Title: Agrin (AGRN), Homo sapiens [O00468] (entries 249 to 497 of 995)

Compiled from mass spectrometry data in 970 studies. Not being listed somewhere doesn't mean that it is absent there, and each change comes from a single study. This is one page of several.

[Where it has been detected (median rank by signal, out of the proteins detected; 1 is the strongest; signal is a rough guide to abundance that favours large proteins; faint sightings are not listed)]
* MRC-5 cells (Homo sapiens with Simian adenovirus Y25 with Severe acute respiratory syndrome coronavirus 2)	#1700 of 5900 (1 study)
* Ishikawa cells	#1700 of 5400 (2 studies, 1200 to 2100)
* exocrine pancreas parenchyma	#1100 of 2500 (1 study)
* prostate cancer organoids	#1900 of 7100 (1 study)
* trophectoderm-like cells	#2200 of 8600 (1 study)
* cholangiocytes	#2000 of 7500 (1 study)
* neuroepithelial stem cells	#1300 of 3200 (1 study)
* keratinocytes	#1500 of 4300 (3 studies, 1400 to 2000)
* tear fluid	#1100 of 2400 (5 studies, 1000 to 1800)
* endothelial colony forming cells	#2200 of 8300 (1 study)
* temporal cortex	#1600 of 4800 (2 studies, 1400 to 1800)
* skull	#1500 of 4200 (2 studies, 1300 to 1700)
* lung endothelial cells	#2200 of 8500 (1 study)
* left atrium	#1700 of 5300 (1 study)
* cervical squamous cell carcinoma cells	#1900 of 6300 (1 study)
* Caki-2 cells	#1400 of 3300 (1 study)
* SKOV3-IP1 cells	#1900 of 6300 (1 study)
* embryonic stem cells	#2000 of 7100 (6 studies, 310 to 3900)
* urinary bladder	#1600 of 4600 (1 study)
* UPMD2 cells	#1400 of 3200 (1 study)
* HUVEC-CS cells	#1900 of 5900 (1 study)
* umbilical vein endothelial cells	#1900 of 5900 (3 studies, 1200 to 3500)
* CFPAC-1 cells	#1200 of 2200 (2 studies, 960 to 1300)
* brain endothelial cells	#2300 of 8500 (1 study)
* kidney endothelial cells	#2300 of 8500 (1 study)
* liver spheroids	#1900 of 5900 (1 study)
* urothelial tumoroids	#1500 of 3800 (1 study)
* white matter	#1500 of 3600 (3 studies, 540 to 1900)
* epidermis	#1300 of 2600 (1 study)
* gastric cancer cell lines	#2200 of 7500 (1 study)
* bronchoalveolar lavage fluid	#1100 of 2000 (3 studies, 650 to 2800)
* PC-3 cells	#2000 of 6400 (7 studies, 400 to 3600)
* brain microvascular endothelial cells	#1800 of 4900 (5 studies, 1500 to 4000)
* hepatic progenitor cells	#1500 of 3400 (1 study)
* Huh7 cells (Homo sapiens with SARS coronavirus)	#2100 of 6500 (1 study)
* cortical organoids	#1800 of 4900 (3 studies, 1300 to 2800)
* adrenal medulla	#1300 of 2400 (1 study)
* Huh7 cells (Homo sapiens with Severe acute respiratory syndrome coronavirus 2)	#2000 of 5900 (2 studies, 280 to 3700)
* organotypic epidermis	#2100 of 6700 (1 study)
* UPMM2 cells	#1400 of 3000 (1 study)
* HPDE cells	#1300 of 2500 (1 study)
* skin fibroblasts	#2000 of 5700 (3 studies, 1500 to 5300)
* CuFi-5 cells	#1600 of 3700 (1 study)
* Caco-2 cells	#2100 of 6000 (4 studies, 1300 to 4100)
* HT-1080 cells	#2500 of 8500 (2 studies, 1700 to 3200)
* induced pluripotent stem cells	#2300 of 7500 (16 studies, middle half 1300 to 2900)
* hTERT RPE-1 cells	#2300 of 7100 (3 studies, 1400 to 4000)
* HPAC cells	#1300 of 2400 (3 studies, 740 to 1300)
* fibroblastic foci	#1400 of 2700 (1 study)
* iPSC-derived cardiomyocyte differentiation culture	#1800 of 4400 (1 study)
* olfactory bulb	#1500 of 3000 (2 studies, 1200 to 1800)
* glioma stem cells	#2500 of 8500 (2 studies, 2400 to 2600)
* differentiated neurons	#1600 of 3200 (1 study)
* neural stem cells	#2500 of 8400 (2 studies, 2100 to 2900)
* myocardium	#1500 of 2800 (1 study)
* sensorimotor cortex	#1600 of 3200 (1 study)
* RMG-1 cells	#1400 of 2500 (1 study)
* AGS cells	#2000 of 5300 (3 studies, 1700 to 3000)
* fibroblasts (Homo sapiens with Murine respirovirus)	#2400 of 7300 (1 study)
* middle temporal gyrus	#1600 of 3200 (1 study)
* LNCaP AI cells	#2300 of 6700 (1 study)
* LS180 cells	#2900 of 11000 (1 study)
* endothelial cells	#1800 of 4300 (1 study)
* differentiated neural progenitor cells	#2200 of 5900 (1 study)
* frontal cortex	#1800 of 4100 (3 studies, 1600 to 1900)
* H4 cells	#2000 of 5100 (1 study)
* ES-2 cells	#2000 of 4800 (1 study)
* MDA-MB-468 cells	#2200 of 6200 (4 studies, 1900 to 3500)
* BxPC-3 cells	#1600 of 3400 (2 studies)
* VL-17A cells	#2200 of 6100 (1 study)
* low-grade serous ovarian cancer cells	#1700 of 3400 (1 study)
* iPSC-derived midbrain progenitor cells	#2400 of 6700 (1 study)
* head and neck squamous cell carcinoma tumor	#2800 of 9200 (1 study)
* cardiac fibroblasts	#1800 of 3900 (1 study)
* PL45 cells	#1500 of 2500 (1 study)
* transplanted colon organoids	#2000 of 4700 (1 study)
* TIG-3 cells	#2400 of 6700 (1 study)
* stem cell-derived islets	#2000 of 4700 (1 study)
* A673 cells	#2300 of 5900 (2 studies, 2200 to 2300)
* stem cell-derived cerebral organoids	#2200 of 5600 (1 study)
* Huh7 cells (Homo sapiens with MERS coronavirus)	#2400 of 6900 (1 study)
* UPMM3 cells	#1700 of 3200 (1 study)
* aortic endothelial cells	#2300 of 6100 (2 studies)
* skeletal muscle	#1800 of 3700 (6 studies, 1100 to 2500)
* subcutaneous adipose tissue	#2000 of 4800 (2 studies, 1800 to 2300)
* H441 cells	#2600 of 7600 (3 studies, 1700 to 2700)
* visceral adipose tissue	#1500 of 2500 (1 study)
* Hs 578T cells	#2200 of 5600 (2 studies, 2100 to 2400)
* RT-112 cells	#1500 of 2600 (2 studies, 1400 to 1600)
* Huh7 cells	#2600 of 7500 (8 studies, middle half 2200 to 3800)
* 1321N1 cells	#3100 of 11000 (1 study)
* coronary artery endothelial cells	#2100 of 4800 (2 studies, 920 to 3200)
* H9 embryonic stem cells	#2000 of 4600 (1 study)
* honeycomb cyst airway	#1800 of 3500 (1 study)
* ChiPS4 cells	#1900 of 3900 (1 study)
* medulla oblongata	#1600 of 2900 (1 study)
* Caco-2 cells (Homo sapiens with Severe acute respiratory syndrome coronavirus 2)	#2200 of 5100 (4 studies, 1200 to 2800)
* HMC3 cells	#2700 of 8100 (2 studies, 2300 to 3100)
* intrahepatic cholangiocarcinoma cell lines	#1600 of 2700 (1 study)
* ACHN cells	#1800 of 3400 (1 study)
* BT-549 cells	#2600 of 7000 (3 studies, 2200 to 3100)
* gingival crevicular fluid (Homo sapiens with microbial community)	#1500 of 2500 (1 study)
* MCF-7 cells	#2600 of 7200 (13 studies, middle half 2200 to 4500)
* colon mucosa	#1900 of 3700 (4 studies, 1300 to 2000)
* colon	#2000 of 4400 (7 studies, 1100 to 2900)
* SW1463 cells	#2900 of 8600 (1 study)
* HCCLM3 cells	#2400 of 5800 (1 study)
* vertebra	#2400 of 5700 (1 study)
* H1944 cells	#1600 of 2700 (1 study)
* MDA-MB-231 cells	#2500 of 6300 (12 studies, middle half 1400 to 3400)
* SNU-423 cells	#2600 of 6600 (1 study)
* T47D cells	#2400 of 5900 (3 studies, 2300 to 3700)
* K029A cells	#2600 of 6600 (1 study)
* rectal cancer	#2000 of 4000 (1 study)
* A549 cells (Homo sapiens with Influenza B virus)	#2400 of 5300 (1 study)
* melanoma tumor	#1700 of 2700 (1 study)
* A431 cells	#2900 of 8000 (2 studies, 2700 to 3100)
* DU145 cells	#2600 of 6200 (2 studies, 2500 to 2600)
* frontal lobe	#1800 of 2900 (1 study)
* ACH-3P cells	#1700 of 2600 (1 study)
* C-28/I2 cells	#2100 of 3800 (1 study)
* VCaP cells	#2800 of 7100 (1 study)
* liver	#2300 of 4800 (17 studies, middle half 1200 to 2600)
* colorectal adenoma	#2400 of 5200 (2 studies, 2300 to 2500)
* thrombus	#1600 of 2300 (1 study)
* iPSC-derived macrophages	#3200 of 9100 (1 study)
* LPS141 cells	#2700 of 6600 (1 study)
* A549 cells	#2900 of 7200 (19 studies, middle half 2000 to 3300)
* N/TERT keratinocytes	#2300 of 4700 (1 study)
* HUVEC	#2900 of 7500 (4 studies, 2000 to 3300)
* fibroblasts	#2900 of 7300 (3 studies, 2500 to 3400)
* carotid atherosclerotic plaque	#2300 of 4400 (1 study)
* mitral valve	#1900 of 3000 (1 study)
* dermal microvascular endothelial cells	#2800 of 6700 (2 studies, 2200 to 3400)
* dentate gyrus	#2400 of 4900 (1 study)
* cardiac microtissue	#2000 of 3300 (1 study)
* iPS cells	#2300 of 4300 (3 studies, 2200 to 2700)
* DLD-1 cells	#2600 of 5600 (4 studies, 1500 to 4200)
* jejunal mucosa	#2800 of 6400 (1 study)
* ileum	#2100 of 3500 (1 study)
* HFF-1 cells (Homo sapiens with Human betaherpesvirus 5)	#2500 of 5100 (1 study)
* iPSC-derived myoblasts	#2700 of 5700 (1 study)
* NCI-H929 cells	#3300 of 8500 (1 study)
* T24 cells	#3100 of 7700 (2 studies, 3000 to 3200)
* SiHa cells (Homo sapiens with Human papillomavirus type 16)	#2200 of 3900 (1 study)
* U251 cells	#2900 of 6600 (2 studies, 2800 to 3000)
* bladder cancer cell lines	#2500 of 4900 (1 study)
* soleus muscle	#2200 of 3600 (1 study)
* pluripotent stem cell-derived neurons	#2300 of 4100 (1 study)
* COR-L24 cells	#3400 of 8500 (1 study)
* induced hepatocytes	#2800 of 5900 (1 study)
* fibroblasts (Homo sapiens with human cytomegalovirus)	#3000 of 6600 (1 study)
* A549-ACE2 cells	#2900 of 6000 (2 studies, 2600 to 3200)
* HaCaT cells	#3100 of 7100 (4 studies, 2600 to 3700)
* cancer cell lines	#3200 of 7300 (1 study)
* trophectoderm stem cells	#2100 of 3000 (1 study)
* U2OS cells	#3100 of 6700 (11 studies, middle half 2500 to 3500)
* HFFF-TERT fibroblasts (Homo sapiens with Human betaherpesvirus 5)	#3200 of 7000 (2 studies, 2900 to 3500)
* RCC4 cells	#3000 of 6300 (1 study)
* KBM-7 cells	#3300 of 7500 (1 study)
* BT40 cells	#2600 of 4600 (1 study)
* MCF7-TR cells	#2100 of 3100 (1 study)
* HSC-6 cells	#2200 of 3200 (1 study)
* intracellular in epithelial cells (Pseudomonas aeruginosa with Homo sapiens)	#2500 of 4200 (1 study)
* MCF7 and T47D cells	#3300 of 7400 (1 study)
* A549 cells (Homo sapiens with Human adenovirus C serotype 5)	#2900 of 5600 (1 study)
* iPSC-derived dopaminergic neurons	#3600 of 8800 (1 study)
* occipital cortex	#2400 of 3800 (1 study)
* Flp-In T-REx 293 cells	#3600 of 8300 (1 study)
* nasal epithelium ALI culture (Homo sapiens with Severe acute respiratory syndrome coronavirus 2)	#2600 of 4300 (1 study)
* urothelial tumor cells	#2400 of 3700 (1 study)
* BLM cells	#3500 of 7700 (1 study)
* NCI-H292 cells	#3100 of 6000 (1 study)
* HFFF-TERT fibroblasts (Homo sapiens with human cytomegalovirus)	#3000 of 5800 (1 study)
* KGN cells	#2600 of 4100 (1 study)
* low-grade serous ovarian carcinoma cell lines	#3000 of 5500 (1 study)
* LP-1 cells	#3700 of 8100 (1 study)
* IMR-90 cells	#3500 of 7500 (1 study)
* pleura	#3000 of 5500 (1 study)
* LX-2 cells	#3500 of 7300 (2 studies, 3100 to 3900)
* epidermis of skin equivalent	#2500 of 3700 (1 study)
* NBL-S cells	#2600 of 3900 (1 study)
* nasal epithelium ALI culture	#2700 of 4300 (1 study)
* HEK293 cells	#3600 of 7400 (14 studies, middle half 2700 to 4200)
* SK-MEL-147 cells	#3800 of 8000 (1 study)
* A549-ACE2 cells (Homo sapiens with Severe acute respiratory syndrome coronavirus 2)	#3300 of 6000 (2 studies, 3200 to 3400)
* SK-BR-3 cells	#3200 of 5700 (2 studies, 2800 to 3600)
* Burkitt lymphoma tumor	#3000 of 4900 (1 study)
* hepatic stellate cells	#3500 of 6400 (1 study)
* MCF10A cells	#3700 of 7200 (5 studies, 1900 to 5100)
* 2-cell embryo	#3400 of 6100 (1 study)
* A549-ACE2 cells (Homo sapiens with Severe acute respiratory syndrome-related coronavirus)	#3300 of 5700 (1 study)
* BT-474 cells	#3700 of 7300 (2 studies, 2900 to 4600)
* mesangial cells	#3600 of 6800 (1 study)
* RD cells	#3900 of 7700 (2 studies, 3400 to 4300)
* tonsil	#3100 of 5000 (1 study)
* cultured breast cell line	#3700 of 6900 (1 study)
* OVCAR-8 cells	#3600 of 6600 (1 study)
* NT2-D1 cells	#3100 of 4800 (1 study)
* EBC-1 cells	#3800 of 7100 (1 study)
* fibroblasts (Homo sapiens with Human betaherpesvirus 5)	#3700 of 6900 (1 study)
* K562 cells	#4000 of 7900 (6 studies, 2800 to 5300)
* LNCaP cells	#3500 of 6000 (3 studies, 590 to 3700)
* SW480 cells	#3900 of 7400 (6 studies, 1700 to 5000)
* dermal lymphatic endothelial cells	#3100 of 4600 (1 study)
* cultured cancer cells	#4200 of 8300 (1 study)
* SNU-C5 cells	#4100 of 8000 (1 study)
* DAOY cells	#3900 of 7000 (1 study)
* germinal vesicle oocytes	#3700 of 6000 (1 study)
* SNU-C5 cells (Homo sapiens with Escherichia coli)	#4500 of 9100 (1 study)
* A549 cells (Homo sapiens with Influenza A virus)	#4400 of 8600 (3 studies, 3100 to 5500)
* liver sinusoidal endothelial cells	#4000 of 6800 (1 study)
* AsPC-1 cells	#3900 of 6700 (1 study)
* SUM159PT cells	#3900 of 6400 (3 studies, 3300 to 4400)
* HFF-1 cells	#4100 of 7200 (2 studies, 3500 to 4700)
* skin organoid epidermis	#4100 of 7100 (1 study)
* pancreatic cancer cells	#4100 of 7000 (2 studies, 3100 to 5100)
* OV231 cells	#4200 of 7200 (1 study)
* colon goblet cells	#4000 of 6800 (1 study)
* A375 cells	#3900 of 6200 (3 studies, 3700 to 5400)
* iPSC-derived midbrain dopaminergic neurons	#4100 of 6800 (2 studies, 3900 to 4300)
* MIA PaCa-2 cells	#4200 of 7000 (3 studies, 3000 to 5500)
* MDA-MB-231-LM2 cells	#3800 of 5600 (1 study)
* granulosa cells	#3900 of 5700 (1 study)
* skin tumor	#4100 of 6500 (1 study)
* HCT116 cells	#5200 of 9900 (2 studies, 4700 to 5700)
* HaCaT cells (Homo sapiens with Human alphaherpesvirus 1)	#4000 of 5800 (1 study)
* RC-K8 cells	#4600 of 7800 (1 study)
* MV4-11 cells	#4700 of 8100 (2 studies, 4000 to 5500)
* HEK293 Flp-In cells	#4900 of 8400 (1 study)
* A2780 cells	#4500 of 7300 (3 studies, 1200 to 5100)
* LS174T cells	#4100 of 6000 (1 study)
* SW620 cells	#4400 of 6800 (2 studies, 3800 to 4900)
* EGI-1 cells	#4000 of 5800 (1 study)
* PANC-1 cells	#4700 of 7800 (3 studies, 4300 to 4900)
* SNU-387 cells	#4200 of 6300 (2 studies, 3300 to 5200)
* QBI-293 cells	#4500 of 7000 (1 study)
* HAP1 cells	#4700 of 7600 (5 studies, 3100 to 6200)
* 293T cells (Homo sapiens with Severe acute respiratory syndrome coronavirus 2)	#4700 of 7600 (1 study)
* LS1034 cells	#4800 of 7900 (1 study)
* SH-SY5Y cells	#4700 of 7500 (3 studies, 3100 to 5000)
* 1BR3-hTERT cells	#4700 of 7400 (1 study)
* NCI-H2030 cells	#4800 of 7900 (1 study)
* Merkel cell carcinoma xenograft tumor (Homo sapiens with Mus musculus)	#5700 of 11000 (1 study)
* GAMG cells	#4600 of 7000 (2 studies, 4500 to 4800)
* 293T cells	#4800 of 7600 (1 study)
* giant cell tumor of bone cells	#4700 of 7000 (1 study)
* SK-MEL-28 cells	#6000 of 11000 (1 study)
* Flp-In 293 cells	#5100 of 7700 (1 study)